Mus musculus Wdr76, WD repeat-containing protein 76

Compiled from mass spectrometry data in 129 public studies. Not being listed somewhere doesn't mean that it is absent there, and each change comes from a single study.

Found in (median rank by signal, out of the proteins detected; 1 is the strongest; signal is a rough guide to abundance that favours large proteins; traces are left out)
- Hepa 1-6 cells [no. 1400 of 7800 (1 study)]
- fetal liver HSPCs [no. 1000 of 3800 (1 study)]
- CGR8 cells [no. 1500 of 6000 (1 study)]
- retinal progenitor cells [no. 1400 of 4700 (1 study)]
- pluripotent stem cells [no. 1900 of 7000 (1 study)]
- mini-oocytes [no. 1700 of 6000 (1 study)]
- mIMCD-3 cells [no. 1700 of 5100 (2 studies, 1600 to 1800)]
- CD4+ T cells [no. 2100 of 7100 (7 studies, 1800 to 3300)]
- bone marrow pro/pre-B cells [no. 1700 of 4200 (1 study)]
- gastruloids [no. 1900 of 5000 (1 study)]
- lung adenocarcinoma cells [no. 2000 of 5500 (1 study)]
- blood progenitor cells [no. 2600 of 8300 (1 study)]
- activated splenocytes [no. 2000 of 5000 (1 study)]
- thymus [no. 2600 of 7900 (2 studies, 2500 to 2700)]
- preMegE bone marrow progenitors [no. 1900 of 4200 (1 study)]
- leukemia stem cells [no. 2400 of 6100 (2 studies, 2300 to 2500)]
- spermatocytes [no. 2500 of 7000 (1 study)]
- activated CD4+ T cells [no. 2100 of 4600 (2 studies, 2000 to 2200)]
- spermatogonia [no. 2400 of 5900 (2 studies, 1700 to 3000)]
- γδT17 cells [no. 2400 of 6100 (1 study)]
- T cells [no. 2600 of 6800 (2 studies, 2200 to 2900)]
- Th2 cells [no. 2600 of 7200 (2 studies, 1500 to 3800)]
- bone marrow neutrophils [no. 1900 of 3400 (1 study)]
- N9 microglia [no. 2600 of 6300 (1 study)]
- lymph node T cells [no. 2700 of 7000 (1 study)]
- bone marrow inflammatory monocytes [no. 2700 of 6700 (1 study)]
- spleen B cells [no. 2500 of 5900 (2 studies, 2500 to 2600)]
- embryonic stem cells [no. 2400 of 5100 (18 studies, middle half 1800 to 2800)]
- naive CD4+ T cells [no. 2200 of 4200 (2 studies, 1800 to 2600)]
- B16-F10 cells [no. 2900 of 7400 (1 study)]
- naive CD8+ T cells [no. 2400 of 4700 (2 studies, 2200 to 2600)]
- MH22a cells [no. 2800 of 6300 (1 study)]
- cytotoxic T cells [no. 2900 of 6600 (5 studies, 2500 to 3100)]
- T-cell blasts [no. 2300 of 4100 (1 study)]
- Neuro-2a cells [no. 3000 of 7200 (2 studies, 2700 to 3300)]
- CD8+ T cells [no. 3000 of 6700 (11 studies, middle half 2400 to 3500)]
- activated B cells [no. 3400 of 7800 (2 studies, 3000 to 3700)]
- NSC-34 cells [no. 3100 of 6300 (1 study)]
- Th17 cells [no. 3000 of 6000 (1 study)]
- ML-1 cells [no. 3300 of 7000 (1 study)]
- posterior presomitic mesoderm [no. 3400 of 7400 (1 study)]
- MutuDC cells [no. 3200 of 6400 (1 study)]
- J774A.1 cells [no. 3100 of 5900 (1 study)]
- MII oocytes [no. 3000 of 5200 (2 studies, 2700 to 3200)]
- late 1-cell embryo [no. 3000 of 5200 (2 studies, 2600 to 3300)]
- head [no. 3100 of 5800 (1 study)]
- somites [no. 3600 of 7500 (1 study)]
- natural killer cells [no. 2900 of 4600 (1 study)]
- embryonic fibroblasts [no. 3900 of 7700 (3 studies, 3700 to 5200)]
- spinal cord stem cell cultures [no. 3800 of 7700 (1 study)]
- anterior presomitic mesoderm [no. 3800 of 7500 (1 study)]
- immortalized bone marrow-derived macrophages [no. 3500 of 6300 (1 study)]
- cancer-associated fibroblasts [no. 3300 of 5500 (1 study)]
- testis [no. 4400 of 9600 (2 studies, 3400 to 5400)]
- MEF cells [no. 3300 of 5100 (1 study)]
- embryo [no. 3500 of 5700 (1 study)]
- bone marrow-derived macrophages [no. 3800 of 7000 (2 studies, 3700 to 4000)]
- spleen [no. 4200 of 8200 (6 studies, 3700 to 5800)]
- BMA3.1A7 cells [no. 3600 of 5500 (1 study)]
- Ba/F3 cells [no. 3700 of 5700 (1 study)]
- B cells [no. 4200 of 6800 (2 studies, 3200 to 5200)]
- neuroblastoma tumor [no. 4700 of 8200 (2 studies, 4200 to 5200)]
- IMG microglial cells [no. 4600 of 7800 (2 studies, 4200 to 5000)]
- hematopoietic progenitor cells [no. 4500 of 6600 (1 study)]
- microglia [no. 4800 of 7200 (2 studies, 4700 to 5000)]
- BV-2 cells [no. 5200 of 8100 (1 study)]
- spinal cord macrophages [no. 5500 of 8400 (1 study)]
- MIN6 cells [no. 5800 of 8300 (1 study)]
- glomeruli [no. 6300 of 9700 (1 study)]

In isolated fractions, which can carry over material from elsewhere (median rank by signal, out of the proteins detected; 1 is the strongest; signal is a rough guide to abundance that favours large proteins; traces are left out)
- embryonic fibroblasts, chromatin gradient fraction 3 [no. 240 of 990 (1 study)]
- pluripotent stem cells, chromatin [no. 800 of 5600 (1 study)]
- embryonic fibroblasts, chromatin gradient fraction 4 [no. 530 of 1900 (1 study)]
- embryonic stem cells, chromatin [no. 790 of 3900 (4 studies, 740 to 1200)]
- embryonic stem cells, nuclear extract [no. 850 of 3800 (1 study)]
- early differentiated embryonic stem cells, chromatin [no. 1000 of 4200 (1 study)]
- embryonic stem cells, nucleus [no. 1600 of 6700 (1 study)]

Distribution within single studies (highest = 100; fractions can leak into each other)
- blastocyst 100, MII oocytes 82, late 1-cell embryo 47, late 2-cell embryo 23, down to 4-cell embryo 15
- fractions of neural stem cells: nucleus 100, whole 33, cytosol 22

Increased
- CD3/CD28 stimulation for 48 h vs not stimulated, Foxk1 knockout [CD8+ T cells from wild-type mice]: 1.5-fold (n=4)
- 2i + LIF medium vs serum + LIF medium [chromatin purified by SPACE from 46C mouse embryonic stem cells]: 3.6-fold (n=2)
- wild-type Citrobacter rodentium infection vs uninfected [intestinal epithelial cells isolated from the colon of mice]: 1.4-fold (n=2)

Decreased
- activated vs naive [primary B cells from mouse lymph nodes]: 3.8-fold (n=3)
- TLR9 ligand added vs none, in Rock1 knockout B cells stimulated with anti-IgM and anti-CD40 [splenic CD23+ B cells from mice, purified and stimulated in vitro]: 1.4-fold (n=4)
- quizartinib (24 h) vs untreated [mouse Ba/F3 cells expressing FLT3-ITD with the insertion in the juxtamembrane domain]: 1.6-fold (n=4)
- Compound 27 Elovl1 inhibitor (7 days) vs vehicle [membrane fraction of bone marrow cells from INR leukemic mice co-cultured with bone marrow endothelial cells]: 2.5-fold (n=3)
- leukemia with homozygous mutant IL7R vs control pro/pre-B cells [sorted CD45-intermediate B220-intermediate IgM-negative pro- and pre-B cell precursors from bone marrow of mice]: 1.6-fold (n=3)
- CD3/CD28 activation for 48 h vs non-stimulated, empty vector [primary CD4+ T cells from mice transduced with an empty vector]: 1.6-fold (n=4)
- LB100 vs control shRNA without drug, both after 3 h telomere uncapping at 37 °C [TRF2ts Trf2-/-;p53-/- mouse embryonic fibroblasts]: 1.6-fold (n=3)
- 72 h of epiblast-like cell induction vs untreated [mouse embryonic stem cells (E14TG2a) differentiated towards epiblast-like cells]: 1.6-fold (n=4)
- serum/LIF steady state vs 2iL ground state [mouse E14Tg2a embryonic stem cells]: 1.8-fold (n=3)
- 2iL to serum/LIF for 7 days vs 2iL [mouse E14Tg2a embryonic stem cells]: 1.7-fold (n=3)
- Ctu1 knockout vs control, both with 50 nM rapamycin [mouse EPP2 pancreatic cancer cells with doxycycline-induced Cas9]: 1.5-fold (n=5)
- 50 nM rapamycin (40 h) vs DMSO in Ctu1 knockout cells [mouse EPP2 pancreatic cancer cells with doxycycline-induced Cas9]: 2-fold (n=5)
- 50 nM rapamycin (40 h) vs DMSO in Elp3 knockout cells [mouse EPP2 pancreatic cancer cells with doxycycline-induced Cas9]: 1.8-fold (n=5)
- 48 h vs 0 h [mouse embryonic stem cell-derived gastruloids]: 1.7-fold (n=3)
- 72 h vs 0 h [mouse embryonic stem cell-derived gastruloids]: 2.1-fold (n=3)
- 96 h vs 0 h [mouse embryonic stem cell-derived gastruloids]: 2.4-fold (n=3)
- 120 h vs 0 h [mouse embryonic stem cell-derived gastruloids]: 2.1-fold (n=3)
- AML1-ETO-driven vs MLL-AF9-driven leukemia [leukemia stem cell-enriched GFP+Kit+ bone marrow cells from mice transplanted with LSK cells transduced with an oncogene]: 2.6-fold (n=4)
- CpG vs mock [MutuDC dendritic cell line from mouse]: 3.2-fold (n=3)
- postnatal day 21 vs day 15 [oocytes isolated from mouse ovaries]: 1.9-fold (n=6)
- IFN-γ activation vs resting [phagosomes isolated from RAW264.7 mouse macrophages]: quantified only in resting (n=3)
- Psmb7 knockout vs ROSA control knockout, untreated [RAW264.7-Dox-Cas9 mouse macrophage cells with Cas9 induced by doxycycline]: 1.7-fold (n=3)
- LPS vs untreated, in ROSA control knockout cells [RAW264.7-Dox-Cas9 mouse macrophage cells with Cas9 induced by doxycycline]: 3.1-fold (n=3)
- zygotene vs leptotene spermatocytes [sorted male germ cells from mouse testis]: 570-fold (n=3)
- 8 weeks vs 4 weeks of age [spleen of C57BL/6J mice]: 1.5-fold (n=10)

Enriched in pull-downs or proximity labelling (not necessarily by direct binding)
- Klf2 pull-down vs control pull-down [nuclear extracts of mouse embryonic stem cells incubated with beads]: 2.5-fold (n=2, technical repeats)
- flow-sorted mitotic chromosomes vs mitotic lysate pellet [mitotic lysate pellet of metaphase-arrested mouse E14Tg2a embryonic stem cells]: 4.4-fold (n=3)
- Biotin-pd7SK pull-down vs scrambled Biotin-scr control [streptavidin pull-downs with biotinylated RNA oligonucleotides from lysate of mouse NSC-34 cells]: quantified only in 7SK pull-down (n=3)

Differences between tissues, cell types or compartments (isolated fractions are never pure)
- RFP-positive vs reporter-negative cells [FACS-sorted cells from mouse embryonic stem cell-derived gastruloids]: 2.2-fold lower (n=3)
- nucleus vs whole cell input [mouse neural stem cells]: 3-fold higher (n=4)
- nucleus vs cytosol [mouse neural stem cells]: 4.4-fold higher (n=4)
- preCFU-E vs preMegE, both wild type [Mus musculus]: 2.6-fold lower (n=3)

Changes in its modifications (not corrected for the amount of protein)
- S195 phosphorylation (A6PWY4): JAK2 V617F vs wild-type JAK2, both untreated [mouse Ba/F3 pro-B cells expressing JAK2]: quantified only in WT untreated (n=4)
- S195 phosphorylation (A6PWY4): ruxolitinib and EPO vs EPO alone, wild-type JAK2 [mouse Ba/F3 pro-B cells expressing JAK2]: quantified only in WT EPO (n=4)
- S195 phosphorylation (A6PWY4): 4OHT induction of cRAF-ErT2 (2 h) vs non-induced, both with DMSO [Erk1-knockout, Erk2-null mouse embryonic stem cells expressing analogue-sensitive Erk2 Q103A and inducible cRAF-ErT2]: 1.6-fold lower (n=3)